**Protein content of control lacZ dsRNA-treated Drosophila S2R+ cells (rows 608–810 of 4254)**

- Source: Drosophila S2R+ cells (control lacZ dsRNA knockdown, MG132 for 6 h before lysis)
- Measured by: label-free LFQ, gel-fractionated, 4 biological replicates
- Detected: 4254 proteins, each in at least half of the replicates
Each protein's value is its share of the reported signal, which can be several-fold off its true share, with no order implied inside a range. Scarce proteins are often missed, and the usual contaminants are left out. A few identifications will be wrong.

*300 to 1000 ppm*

| gene | name |
| --- | --- |
| Aats-tyr | Tyrosine--tRNA ligase |
| anon-WO0118547.80 | FI21342p1 |
| Anp32a | Acidic leucine-rich nuclear phosphoprotein 32 family member A |
| Aos1 | Activator of SUMO 1 |
| Ar3 | BcDNA.GH10614 |
| Arf1 | ADP-ribosylation factor 1 |
| Arp1 | Actin-related protein 1 |
| B52 | Serine-arginine protein 55 |
| beta-PheRS | Phenylalanine--tRNA ligase beta subunit |
| Bruce | BIR repeat containing ubiquitin-conjugating enzyme, isoform C |
| bur | Burgundy, isoform B |
| CG11005 | LD44221p |
| CG1598 | ATPase ASNA1 homolog |
| CG2691 | RRP12-like protein |
| CG31368 | RNA helicase aquarius |
| CG4598 | CG4598, isoform A |
| CG6891 | CG6891, isoform A |
| CG7546 | CG7546, isoform B |
| CG8891 | Inosine triphosphate pyrophosphatase |
| CG9391 | CG9391, isoform A |
| Cka | Connector of kinase to AP-1, isoform G |
| Cpsf6 | Cleavage and polyadenylation specificity factor subunit 6 |
| CtsL1 | Cathepsin L1 |
| Dmel\CG4752 | FI03324p |
| Dmel\CG5290 | FI02004p |
| EG:87B1.3 | CG3835, isoform A |
| eIF2beta | Eukaryotic translation initiation factor 2 subunit 2 |
| eIF3e | Eukaryotic translation initiation factor 3 subunit E |
| eIF3f1 | Eukaryotic translation initiation factor 3 subunit F-1 |
| eIF3h | Eukaryotic translation initiation factor 3 subunit H |
| Elp1 | Elongator complex protein 1 |
| epsilonCOP | Coatomer subunit epsilon |
| Fatp | Fatty acid (Long chain) transport protein, isoform A |
| Fum1 | fumarate hydratase |
| GH07925p | Short/branched chain specific acyl-CoA dehydrogenase, mitochondrial |
| Gmppb | Mannose-1-phosphate guanylyltransferase catalytic subunit beta |
| Gp150 | Gp150, isoform E |
| GstE2 | Glutathione S transferase E2 |
| GstO2 | Glutathione S transferase O2, isoform B |
| Irp-1A | Aconitate hydratase |
| jar | Myosin heavy chain 95F |
| lig | Protein lingerer |
| LPCAT | Lysophosphatidylcholine acyltransferase |
| mbo | Nuclear pore complex protein Nup88 |
| Mcm6 | DNA replication licensing factor Mcm6 |
| Mcm7 | DNA replication licensing factor Mcm7 |
| Mecr | Enoyl-[acyl-carrier-protein] reductase, mitochondrial |
| Mlc-c | Myosin-2 essential light chain |
| MTA1-like | Metastasis associated 1-like, isoform B |
| mTor | Serine/threonine-protein kinase mTor |
| Mtp | Microsomal triacylglycerol transfer protein |
| nemy | Glutaminase, isoform A |
| Nipped-B | Nipped-B protein |
| Nt5b | 5' nucleotidase B, isoform E |
| Nup214 | Nuclear pore complex protein Nup214 |
| Nup50 | Nuclear pore complex protein Nup50 |
| Oga | O-GlcNAcase |
| Pdpr | FI22513p1 |
| Pfdn2 | Probable prefoldin subunit 2 |
| PMCA | Calcium-transporting ATPase |
| PolA1 | DNA polymerase alpha catalytic subunit |
| polybromo | Polybromo |
| Pvr | Receptor protein-tyrosine kinase |
| pzg | LD15904p |
| Rme-8 | Receptor mediated endocytosis 8, isoform B |
| RpL10 | Large ribosomal subunit protein uL16 |
| RpL31 | Large ribosomal subunit protein eL31 |
| RpL35A | Large ribosomal subunit protein eL33 |
| RpL9 | Large ribosomal subunit protein uL6 |
| RpS21 | Small ribosomal subunit protein eS21 |
| Sams | S-adenosylmethionine synthase |
| scra | Anillin |
| Septin1 | Septin-1 |
| Sh3beta | SH3 domain-binding glutamic acid-rich protein homolog |
| Tapdelta | Translocon-associated protein subunit delta |
| Upf1 | Regulator of nonsense transcripts 1 homolog |
| Urod | Uroporphyrinogen decarboxylase |
| Vha36-1 | V-type proton ATPase subunit D 1 |
| vimar | GTPase-GDP dissociation stimulator vimar |

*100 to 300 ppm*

| gene name | protein |
| --- | --- |
| Acox1 | Acyl-coenzyme A oxidase 1 |
| AdSL | Adenylosuccinate lyase |
| AGO1 | Argonaute-1, isoform A |
| AhcyL1 | Adenosylhomocysteinase-like 1 |
| Aldh-III | Aldehyde dehydrogenase |
| AP-1mu | Adaptor protein complex 1, mu subunit |
| Arc1 | Activity-regulated cytoskeleton associated protein 1 |
| ArfGAP3 | ADP-ribosylation factor GTPase activating protein 3, isoform E |
| Arpc1 | Actin related complex p41 subunit |
| ATP6AP2 | ATPase H(+)-transporting accessory protein 2 |
| baf | Barrier-to-autointegration factor |
| BEST:GH11240 | Bifunctional purine biosynthesis protein ATIC |
| Cap-D2 | Condensin complex subunit 1 |
| Cdk1 | Cyclin-dependent kinase 1 |
| CG11334 | Methylthioribose-1-phosphate isomerase |
| CG13372 | LD21943p |
| CG1354 | Obg-like ATPase 1 |
| CG1582 | CG1582, isoform A |
| CG1640 | CG1640, isoform A |
| CG2004 | CG2004, isoform A |
| CG30022;CG30023 | Persulfide dioxygenase ETHE1, mitochondrial |
| CG3609 | CG3609, isoform A |
| CG4390 | S-formylglutathione hydrolase |
| CG4972-RA | Nicalin |
| CG6263 | Phospholipid-transporting ATPase |
| CG6701 | CG6701, isoform B |
| CG8003 | CG8003, isoform A |
| Clc | Clathrin light chain |
| CLIP-190 | Restin homolog |
| cpb | F-actin-capping protein subunit beta |
| Cpr | NADPH--cytochrome P450 reductase |
| CPT2 | Carnitine palmitoyltransferase 2 |
| Crag | DENN domain-containing protein Crag |
| Dbp80 | DEAD-box helicase Dbp80 |
| DhpD | Guanine deaminase |
| Dis3l2 | Dis3 like 3'-5' exoribonuclease 2, isoform A |
| Dmel\CG12171 | RE01652p |
| Dmel\CG6178 | Luciferin 4-monooxygenase |
| Dmel\CG6180 | GH25425p |
| Dmel\CG7789 | 3'(2'),5'-bisphosphate nucleotidase 1 |
| Dmel\CG8778 | SD19268p |
| E(bx) | Nucleosome-remodeling factor subunit NURF301 |
| EG:140G11.5 | CG3939, isoform A |
| eIF5 | Eukaryotic translation initiation factor 5 |
| Epg5 | Ectopic P granules protein 5 homolog |
| Fib | rRNA 2'-O-methyltransferase fibrillarin |
| Flo2 | Flotillin-2 |
| Frl | Formin-like protein |
| Gbeta13F | Guanine nucleotide-binding protein subunit beta-1 |
| GCS1 | Glucosidase 1, isoform B |
| Gnf1 | Replication factor C subunit 1 |
| grsm | GH27579p |
| GS | Glutathione synthetase |
| GstD1 | Glutathione S-transferase D1 |
| GstO3 | Glutathione S transferase O3 |
| HDAC1 | Histone deacetylase HDAC1 |
| Hmgs | HMG coenzyme A synthase, isoform A |
| Hrb87F | Heterogeneous nuclear ribonucleoprotein 87F |
| Hrs | Hepatocyte growth factor-regulated tyrosine kinase substrate |
| Klc | Kinesin light chain |
| Klp10A | Kinesin-like protein Klp10A |
| l(3)76BDm | FI18195p1 |
| LanA | Laminin subunit alpha |
| LeuRS-m | leucine--tRNA ligase |
| Mcm5 | DNA replication licensing factor Mcm5 |
| MEP-1 | MEP-1, isoform A |
| mgr | Prefoldin subunit 3 |
| Mpcp2 | Phosphate carrier protein, mitochondrial |
| MSBP | LD12946p |
| Msh6 | Probable DNA mismatch repair protein Msh6 |
| Mybbp1A | Myb-binding protein 1A |
| Myo31DF | Unconventional myosin ID |
| nclb | Periodic tryptophan protein 1 homolog |
| nocte | No circadian temperature entrainment, isoform D |
| Non2 | LD45195p |
| Nop60B | H/ACA ribonucleoprotein complex subunit 4 |
| NTPase | nucleoside diphosphate phosphatase |
| OstStt3 | Oligosaccharyl transferase 3 |
| P58IPK | LD25575p |
| PCNA | Proliferating cell nuclear antigen |
| Pef | GH27120p |
| Phb1 | Prohibitin 1 |
| Pi3K92E | PI-3 kinase |
| pins | LD33695p |
| Polr1B | DNA-directed RNA polymerase I subunit RPA2 |
| Pp1-87B | Serine/threonine-protein phosphatase alpha-2 isoform |
| Prosalpha3 | Proteasome subunit alpha type-4 |
| Prosbeta3 | Proteasome subunit beta type-3 |
| Prosbeta4 | Proteasome subunit beta type |
| Rad23 | DNA repair protein Rad23 |
| RanBPM | Ran-binding proteins 9/10 homolog |
| Rap1 | Ras-related protein Rap1 |
| rl | Mitogen-activated protein kinase ERK-A |
| RpL35 | Large ribosomal subunit protein uL29 |
| RpS23 | Small ribosomal subunit protein uS12 |
| RpS28b | Small ribosomal subunit protein eS28 |
| Sara | Zinc finger FYVE domain-containing protein |
| Sarm | NAD(+) hydrolase sarm1 |
| scrib | Protein lap4 |
| sds22 | GH07711p |
| Sec13 | Protein SEC13 homolog |
| Sec63 | RE14391p |
| Septin2 | Septin-2 |
| shv | DnaJ homolog shv |
| sle | Protein slender lobes |
| slik | Sterile20-like kinase, isoform F |
| Snx1 | FI18122p1 |
| Sod2 | Superoxide dismutase [Mn], mitochondrial |
| Stam | Jak pathway signal transduction adaptor molecule |
| Su(var)205 | Heterochromatin protein 1 |
| Syb | Synaptobrevin |
| tacc | Transforming acidic coiled-coil protein, isoform J |
| THADA | tRNA (32-2'-O)-methyltransferase regulator THADA |
| tou | Toutatis, isoform A |
| trio | Trio, isoform A |
| TSG101 | Tumor suppressor protein 101 |
| Ubc10 | Ubiquitin-conjugating enzyme E2-18 kDa |
| Ubr1 | E3 ubiquitin-protein ligase UBR1 |
| VhaAC39-1 | V-type proton ATPase subunit d 1 |
| VhaSFD | V-type proton ATPase subunit H |
| Vps35 | Vacuolar protein sorting-associated protein 35 |
| wdb | Serine/threonine protein phosphatase 2A regulatory subunit |
| whd | carnitine O-palmitoyltransferase |
| XNP | Transcriptional regulator ATRX homolog |